## Endoplasmin (HSP90B1) in Homo sapiens [P14625] (entries 1 to 260 of 1564)

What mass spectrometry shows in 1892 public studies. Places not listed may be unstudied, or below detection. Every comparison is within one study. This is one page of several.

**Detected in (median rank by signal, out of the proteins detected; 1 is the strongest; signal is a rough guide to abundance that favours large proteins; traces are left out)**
* HBLAK cells [no. 2 of 2400 (1 study)]
* differentiated neural progenitor cells [no. 4 of 5900 (1 study)]
* JJN-3 cells [no. 6 of 8400 (1 study)]
* DKFZ-BT66 cells [no. 5 of 5700 (1 study)]
* KMS-34 cells [no. 5 of 4700 (1 study)]
* Huh7 cells (Homo sapiens with SARS coronavirus) [no. 6 of 6500 (1 study)]
* pancreatic duct-like organoids [no. 6 of 5200 (2 studies, 3 to 9)]
* SaOS-2 cells [no. 7 of 7000 (1 study)]
* Huh7 cells (Homo sapiens with MERS coronavirus) [no. 7 of 6900 (1 study)]
* SW1463 cells [no. 8 of 8600 (1 study)]
* LP-1 cells [no. 8 of 8100 (1 study)]
* gingival epithelial cells [no. 3 of 1100 (1 study)]
* NCI-H929 cells [no. 9 of 8500 (1 study)]
* RMG-1 cells [no. 5 of 2500 (1 study)]
* THP-1 macrophages (Homo sapiens with Vaccinia virus) [no. 9 of 7200 (1 study)]
* N/TERT-1 keratinocytes [no. 9 of 6900 (1 study)]
* 22Rv1 cells [no. 8 of 5100 (9 studies, middle half 3 to 48)]
* pericytes [no. 10 of 6500 (1 study)]
* MD55A3 cells [no. 11 of 7700 (1 study)]
* bone marrow plasma cells [no. 10 of 4900 (2 studies, 1 to 18)]
* low-density neutrophils [no. 8 of 3200 (1 study)]
* bladder cancer cell lines [no. 10 of 4900 (1 study)]
* KM12C cells [no. 12 of 6800 (1 study)]
* pancreatic islets [no. 10 of 4700 (3 studies, 8 to 31)]
* Hs 578T cells [no. 11 of 5600 (2 studies)]
* astrocytes (Homo sapiens with Human immunodeficiency virus 1 with Severe acute respiratory syndrome coronavirus 2) [no. 11 of 5600 (1 study)]
* pericytes (Homo sapiens with Human immunodeficiency virus 1 with Severe acute respiratory syndrome coronavirus 2) [no. 12 of 6500 (1 study)]
* Ewing sarcoma cells [no. 13 of 7300 (1 study)]
* SF188 cells [no. 8 of 2800 (1 study)]
* placenta barrier model [no. 13 of 7000 (1 study)]
* TT cells [no. 14 of 8100 (1 study)]
* pericytes (Homo sapiens with Severe acute respiratory syndrome coronavirus 2) [no. 13 of 6500 (1 study)]
* HepAD38 cells [no. 11 of 4400 (1 study)]
* Calu-3 cells [no. 14 of 7400 (2 studies, 9 to 20)]
* RH36 cells [no. 11 of 4300 (1 study)]
* LNCaP AI cells [no. 14 of 6700 (1 study)]
* HSMM-C3 cells [no. 11 of 4100 (1 study)]
* DKFZ-BT40 cells [no. 13 of 5600 (1 study)]
* MM.1S cells [no. 13 of 5600 (8 studies, middle half 6 to 23)]
* astrocytes (Homo sapiens with Severe acute respiratory syndrome coronavirus 2) [no. 13 of 5600 (1 study)]
* OMM2.3 cells [no. 10 of 3300 (1 study)]
* VCaP cells [no. 15 of 7100 (1 study)]
* RC-K8 cells [no. 16 of 7800 (1 study)]
* fibroblasts (Homo sapiens with human cytomegalovirus) [no. 15 of 6600 (1 study)]
* Hep3B2.1-7 cells [no. 15 of 6600 (1 study)]
* OKF6/TERT1 cells [no. 12 of 4100 (1 study)]
* enteroids [no. 15 of 6300 (1 study)]
* PEO1 cells [no. 15 of 6300 (1 study)]
* giant cell tumor of bone cells [no. 16 of 7000 (1 study)]
* COR-L24 cells [no. 18 of 8500 (1 study)]
* urothelial tumor cells [no. 12 of 3700 (1 study)]
* retinal pigment epithelium [no. 17 of 7100 (1 study)]
* 2-cell embryo [no. 16 of 6100 (1 study)]
* pancreatic β-like cell spheroids [no. 10 of 2400 (1 study)]
* KM12SM cells [no. 17 of 6700 (1 study)]
* cultured cancer cells [no. 19 of 8300 (1 study)]
* SCC13 cells [no. 14 of 4400 (1 study)]
* hESC-derived organoids [no. 18 of 7200 (1 study)]
* proximal tubular epithelial cells [no. 17 of 6400 (1 study)]
* SU.86.86 cells [no. 19 of 7900 (1 study)]
* osteosarcoma cells [no. 18 of 7100 (1 study)]
* iPSC-derived retinal pigment epithelium [no. 19 of 7600 (1 study)]
* HLE-B3 cells [no. 15 of 4600 (1 study)]
* Calu-3 cells (Homo sapiens with Severe acute respiratory syndrome coronavirus 2) [no. 19 of 7400 (4 studies, 17 to 56)]
* hepatic stellate cells [no. 18 of 6400 (1 study)]
* HFF-1 cells (Homo sapiens with Human betaherpesvirus 5) [no. 16 of 5100 (1 study)]
* BPH1 cells [no. 9 of 1600 (1 study)]
* urothelial tumoroids [no. 14 of 3800 (1 study)]
* GSC456 glioblastoma stem cells [no. 19 of 7000 (1 study)]
* neuroepithelial stem cells [no. 13 of 3200 (1 study)]
* LN-18 cells [no. 11 of 2300 (1 study)]
* K029A cells [no. 19 of 6600 (1 study)]
* dermal lymphatic endothelial cells [no. 16 of 4600 (1 study)]
* NCI-H1568 cells [no. 20 of 7200 (1 study)]
* tumor pericytes [no. 18 of 5600 (1 study)]
* testis [no. 15 of 3900 (2 studies, 14 to 16)]
* fibroblasts (Homo sapiens with Human betaherpesvirus 5) [no. 20 of 6900 (1 study)]
* iPSC-derived cardiac cells [no. 20 of 6800 (1 study)]
* germinal vesicle oocytes [no. 19 of 6000 (1 study)]
* WM239A cells [no. 21 of 7200 (1 study)]
* oocytes [no. 11 of 1900 (1 study)]
* iPSC-derived neural cells [no. 23 of 8300 (1 study)]
* granulosa cells [no. 16 of 4000 (4 studies, 15 to 20)]
* Kasumi-1 cells [no. 17 of 4500 (3 studies, 14 to 34)]
* urothelial cells (Homo sapiens with BK polyomavirus) [no. 22 of 7500 (1 study)]
* urothelial cells [no. 22 of 7500 (1 study)]
* stem cell-derived cardiomyocyte aggregates [no. 16 of 4000 (1 study)]
* 3D bone model [no. 15 of 3300 (1 study)]
* Huh7 cells (Homo sapiens with Severe acute respiratory syndrome coronavirus 2) [no. 20 of 5900 (2 studies, 5 to 35)]
* SK-N-SH cells [no. 15 of 3300 (1 study)]
* limbal epithelial stem cells [no. 17 of 4100 (1 study)]
* iPSC-derived cardioids [no. 18 of 4600 (1 study)]
* liver sinusoidal endothelial cells [no. 22 of 6800 (1 study)]
* OPM-2 cells [no. 24 of 8100 (1 study)]
* pancreas [no. 16 of 3600 (6 studies, 15 to 86)]
* bone marrow mesenchymal stem cells [no. 17 of 4000 (3 studies, 11 to 230)]
* Ishikawa cells [no. 20 of 5400 (2 studies, 6 to 34)]
* iPSC-derived podocytes [no. 16 of 3400 (1 study)]
* naive pluripotent stem cells [no. 18 of 4300 (1 study)]
* placenta [no. 11 of 1600 (3 studies, 5 to 22)]
* metastatic tumor [no. 13 of 2100 (1 study)]
* KYSE-270 cells [no. 26 of 8300 (1 study)]
* BJ-5ta cells [no. 23 of 6400 (1 study)]
* valve interstitial cells [no. 25 of 7600 (1 study)]
* metastatic pancreatic ductal adenocarcinoma tumor [no. 24 of 7000 (1 study)]
* LS180 cells [no. 30 of 11000 (1 study)]
* gastric cancer cell lines [no. 25 of 7500 (1 study)]
* exocrine pancreas [no. 22 of 5800 (2 studies, 14 to 30)]
* mesangial cells [no. 24 of 6800 (1 study)]
* iPSC-derived myoblasts [no. 22 of 5700 (1 study)]
* NB4 cells [no. 20 of 4900 (2 studies, 16 to 25)]
* Ewing sarcoma xenograft tumors (Homo sapiens with Mus musculus) [no. 22 of 5600 (1 study)]
* Flp-In T-REx 293 cells [no. 27 of 8300 (1 study)]
* 1321N1 cells [no. 31 of 11000 (1 study)]
* lymphoblastoid cells [no. 18 of 3600 (2 studies, 16 to 20)]
* SK-N-SH cells (Homo sapiens with West Nile virus) [no. 17 of 3200 (1 study)]
* SK-N-SH cells (Homo sapiens with Japanese encephalitis virus) [no. 17 of 3200 (1 study)]
* kidney tubular epithelial cells [no. 29 of 9200 (1 study)]
* HFFF2 cells (Homo sapiens with Human betaherpesvirus 5) [no. 25 of 6800 (1 study)]
* LS1034 cells [no. 27 of 7900 (1 study)]
* OECM-1 cells [no. 25 of 6700 (1 study)]
* cartilage chondrocytes [no. 17 of 3100 (1 study)]
* BT-549 cells [no. 24 of 5900 (4 studies, 10 to 34)]
* RD cells [no. 27 of 7700 (2 studies, 8 to 46)]
* SK-N-SH cells (Homo sapiens with Severe acute respiratory syndrome coronavirus 2) [no. 21 of 4600 (1 study)]
* HUVEC [no. 24 of 6000 (7 studies, 20 to 41)]
* osteoblasts [no. 26 of 7100 (1 study)]
* fibroblasts [no. 24 of 5700 (6 studies, 14 to 45)]
* EBC-1 cells [no. 22 of 5000 (2 studies, 9 to 35)]
* cancer cell lines [no. 26 of 6900 (2 studies, 25 to 27)]
* HepG2 cells [no. 24 of 5800 (21 studies, middle half 12 to 41)]
* A-498 cells [no. 27 of 7400 (1 study)]
* iPSC-derived astrocytes [no. 26 of 6800 (4 studies, 11 to 55)]
* BeWo b30 cells [no. 20 of 4000 (1 study)]
* RPMI-8226 cells [no. 22 of 4900 (3 studies, 8 to 40)]
* NT2-D1 cells [no. 22 of 4800 (1 study)]
* HFFF-TERT fibroblasts [no. 26 of 6900 (2 studies, 21 to 32)]
* acute myeloid leukemia cells [no. 21 of 4300 (1 study)]
* T2 cells [no. 22 of 4700 (1 study)]
* N/TERT keratinocytes [no. 22 of 4700 (1 study)]
* pancreatic neuroendocrine neoplasm [no. 27 of 7000 (1 study)]
* bone marrow mesenchymal stromal cells [no. 22 of 4800 (2 studies, 20 to 25)]
* SIG-M5 cells [no. 25 of 5800 (1 study)]
* brainstem organoids [no. 18 of 3000 (1 study)]
* 1411H cells [no. 15 of 2100 (1 study)]
* skin-derived mast cells [no. 21 of 4100 (1 study)]
* A673 cells [no. 26 of 5900 (2 studies, 18 to 33)]
* thyroid gland [no. 21 of 4000 (3 studies, 11 to 47)]
* MDA-MB-435 cells [no. 15 of 2000 (1 study)]
* RD cells (Homo sapiens with Enterovirus A71) [no. 17 of 2600 (1 study)]
* stem cell-derived cerebral organoids [no. 25 of 5600 (1 study)]
* cancer-associated fibroblasts [no. 28 of 6700 (2 studies, 23 to 32)]
* stem cell-derived islets [no. 23 of 4700 (1 study)]
* MEL202 R625G-DEG cells [no. 30 of 7900 (1 study)]
* PLB-985 cells [no. 26 of 5900 (1 study)]
* aortic endothelial cells [no. 26 of 6100 (2 studies, 14 to 39)]
* WI-38 cells [no. 17 of 2500 (1 study)]
* fibroblasts (Homo sapiens with Murine respirovirus) [no. 29 of 7300 (1 study)]
* bone marrow stromal cells [no. 18 of 2800 (2 studies, 7 to 29)]
* chorionic villi [no. 12 of 1100 (2 studies, 8 to 15)]
* ML-2 cells [no. 26 of 5800 (1 study)]
* GP2d cells [no. 27 of 6200 (1 study)]
* SD-1 cells [no. 26 of 5700 (1 study)]
* liver spheroids [no. 21 of 3700 (2 studies, 7 to 35)]
* KBM-7 cells [no. 30 of 7500 (1 study)]
* HFFF-TERT fibroblasts (Homo sapiens with Vaccinia virus) [no. 29 of 6900 (2 studies, 24 to 34)]
* AC16 cells (Homo sapiens with Severe acute respiratory syndrome coronavirus 2) [no. 23 of 4400 (1 study)]
* trophoblast stem cells [no. 23 of 4400 (1 study)]
* pleura [no. 26 of 5500 (1 study)]
* AMO-1 cells [no. 22 of 3900 (2 studies, 19 to 25)]
* intestinal organoid monolayers (Homo sapiens with microbial community) [no. 28 of 6300 (1 study)]
* Huh7 cells [no. 28 of 6500 (14 studies, middle half 14 to 42)]
* SKOV3-IP1 cells [no. 28 of 6300 (1 study)]
* SUM159PT cells [no. 26 of 5600 (6 studies, 12 to 230)]
* brain microvascular endothelial cells [no. 25 of 4900 (5 studies, 19 to 36)]
* HFFF-TERT fibroblasts (Homo sapiens with Human betaherpesvirus 5) [no. 30 of 7000 (2 studies, 28 to 32)]
* skin fibroblasts [no. 23 of 4100 (9 studies, middle half 20 to 42)]
* DLD-1 cells [no. 24 of 4200 (8 studies, middle half 19 to 50)]
* CHLA-266 cells [no. 19 of 2700 (1 study)]
* renal proximal tubular epithelial cells [no. 32 of 7500 (1 study)]
* ME-1 cells [no. 28 of 5800 (1 study)]
* liver endothelial cells [no. 34 of 8400 (1 study)]
* neural stem cells [no. 34 of 8400 (2 studies, 20 to 48)]
* PC-3 cells [no. 27 of 5200 (11 studies, middle half 19 to 48)]
* distal colon [no. 15 of 1600 (1 study)]
* induced hepatocytes [no. 29 of 5900 (1 study)]
* SH-SY5Y cells [no. 32 of 7100 (15 studies, middle half 20 to 68)]
* BJ fibroblasts [no. 19 of 2500 (1 study)]
* ovarian clear cell carcinoma cells [no. 30 of 6100 (1 study)]
* myoblasts (Homo sapiens with Zika virus) [no. 22 of 3300 (1 study)]
* A375R cells [no. 29 of 5600 (1 study)]
* KM12L4a cells [no. 29 of 5600 (1 study)]
* dentate gyrus [no. 27 of 4900 (1 study)]
* decidua [no. 17 of 1900 (1 study)]
* iPSC-derived astrocytes (Homo sapiens with JC polyomavirus) [no. 34 of 7600 (1 study)]
* UPMD2 cells [no. 22 of 3200 (1 study)]
* lung tumor [no. 27 of 4700 (5 studies, 18 to 89)]
* OCI-AML2 cells [no. 28 of 5200 (2 studies, 28 to 29)]
* testicular peritubular cells [no. 20 of 2600 (2 studies, 19 to 21)]
* CuFi-5 cells [no. 24 of 3700 (1 study)]
* HK-2 cells [no. 27 of 4600 (2 studies, 16 to 38)]
* Huh7 cells (Homo sapiens with Dengue virus) [no. 17 of 1800 (1 study)]
* THP-1 cells (Homo sapiens with Mycobacterium marinum) [no. 22 of 3100 (1 study)]
* EA.hy926 cells [no. 36 of 7900 (2 studies, 22 to 49)]
* prostate cancer cells [no. 27 of 4500 (4 studies, 7 to 120)]
* 143B cells [no. 27 of 4500 (1 study)]
* exocrine pancreas parenchyma [no. 20 of 2500 (1 study)]
* renal proximal tubular epithelial cells (Homo sapiens with BK polyomavirus) [no. 35 of 7500 (1 study)]
* cholangiocytes [no. 35 of 7500 (1 study)]
* luminal progenitor cells [no. 31 of 5800 (1 study)]
* Caco-2 cells (Homo sapiens with Severe acute respiratory syndrome coronavirus 2) [no. 29 of 5100 (4 studies, 22 to 42)]
* HFFF-TERT fibroblasts (Homo sapiens with human cytomegalovirus) [no. 31 of 5800 (1 study)]
* ovarian tumor [no. 35 of 7300 (3 studies, 17 to 60)]
* brain endothelial cells [no. 38 of 8500 (1 study)]
* ARPE-19 cells [no. 34 of 6600 (2 studies, 11 to 56)]
* GAMG cells [no. 34 of 7000 (2 studies, 27 to 42)]
* blood outgrowth endothelial cells [no. 38 of 8300 (1 study)]
* mesenchymal stem cells [no. 29 of 4800 (4 studies, 11 to 31)]
* SNU-C5 cells (Homo sapiens with Escherichia coli) [no. 40 of 9100 (1 study)]
* trophectoderm stem cells [no. 23 of 3000 (1 study)]
* MRC-5 cells [no. 25 of 3500 (3 studies, 18 to 48)]
* NCI-H660 cells [no. 41 of 9500 (1 study)]
* ERα-CALUX cells [no. 29 of 4700 (1 study)]
* differentiated neurons [no. 24 of 3200 (1 study)]
* 92-1 cells [no. 23 of 2900 (1 study)]
* SNU-C5 cells [no. 38 of 8000 (1 study)]
* HBEC3-KT cells [no. 29 of 4600 (1 study)]
* iPSC-derived midbrain progenitor cells [no. 35 of 6700 (1 study)]
* low-grade serous ovarian carcinoma cell lines [no. 32 of 5500 (1 study)]
* myoblasts [no. 22 of 2700 (2 studies, 22 to 23)]
* SK-MEL-28 cells [no. 36 of 7000 (2 studies, 28 to 45)]
* ovarian carcinoma [no. 29 of 4400 (1 study)]
* ileum [no. 26 of 3500 (1 study)]
* internal thoracic artery endothelial cells [no. 24 of 3000 (1 study)]
* endothelial colony forming cells [no. 40 of 8300 (1 study)]
* PNT1A cells [no. 32 of 5300 (1 study)]
* iPSC-derived skeletal muscle cells [no. 15 of 1200 (1 study)]
* HK-2 cells (Homo sapiens with Severe acute respiratory syndrome coronavirus 2) [no. 29 of 4300 (1 study)]
* MRC-5 cells (Homo sapiens with Simian adenovirus Y25 with Severe acute respiratory syndrome coronavirus 2) [no. 34 of 5900 (1 study)]
* umbilical vein endothelial cells [no. 28 of 4100 (6 studies, 6 to 76)]
* NCI-H292 cells [no. 20 of 2000 (1 study)]
* intestinal epithelial cell monolayers [no. 33 of 5500 (1 study)]
* Expi293F cells [no. 26 of 3400 (1 study)]
* cortical organoids [no. 31 of 4800 (5 studies, 17 to 100)]
* midbrain organoids [no. 30 of 4400 (2 studies, 23 to 36)]
* blastocyst [no. 34 of 5800 (1 study)]
* H441 cells [no. 39 of 7600 (3 studies, 28 to 64)]
* lentoid bodies [no. 42 of 8700 (1 study)]
* pluripotent stem cells [no. 34 of 5600 (1 study)]
* lung endothelial cells [no. 42 of 8500 (1 study)]
* SNU-423 cells [no. 37 of 6600 (1 study)]
* coronary artery endothelial cells [no. 28 of 3900 (4 studies, 5 to 50)]
* mammary epithelial and breast cancer cell lines [no. 30 of 4300 (1 study)]
* T47D cells [no. 30 of 4300 (8 studies, middle half 23 to 38)]
* H226 cells [no. 26 of 3100 (1 study)]
* hepatic progenitor cells [no. 27 of 3400 (1 study)]
* NB1 cells [no. 42 of 8300 (2 studies, 26 to 59)]
* cardiac endothelial cells [no. 43 of 8400 (1 study)]
* ventricular zone [no. 24 of 2600 (1 study)]
* cardiac fibroblasts [no. 27 of 3200 (2 studies, 20 to 34)]